## PF3D7_1210600 – Kelch domain-containing protein in Plasmodium falciparum

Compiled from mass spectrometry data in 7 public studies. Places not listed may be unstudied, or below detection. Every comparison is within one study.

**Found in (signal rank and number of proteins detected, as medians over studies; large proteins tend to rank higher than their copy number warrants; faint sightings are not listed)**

- gametocytes; no. 610 of 4300 (1 study)
- cultured cells; no. 800 of 3800 (2 studies, 710 to 880)
- cultured cells (Plasmodium falciparum with Homo sapiens); no. 1200 of 2600 (1 study)
- asexual blood stage (Plasmodium falciparum with Homo sapiens); no. 1900 of 5900 (1 study)

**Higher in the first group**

- GID1 knockout vs wild type — Plasmodium falciparum parasites in cultured human red blood cells, whole cell lysate — 1.6× (n=5)

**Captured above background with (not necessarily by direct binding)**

- PHD2-GFP pull-down vs control beads — GFP-trap pull-downs from nuclear extract of mixed-stage asexual Plasmodium falciparum 3D7 parasites — 3.8× (n=4)
- PhIL1-BirA-GFP with biotin vs wild-type 3D7 with biotin — streptavidin pull-downs from Plasmodium falciparum PfPhIL1-BirA-GFP blood-stage parasites vs streptavidin pull-downs from Plasmodium falciparum 3D7 blood-stage parasites — 2× (n=2)
- Md1-TurboID with biotin vs untagged wild type — streptavidin pull-downs from Plasmodium falciparum NF54 gametocytes — quantified only in Md1-TurboID +biotin (n=3)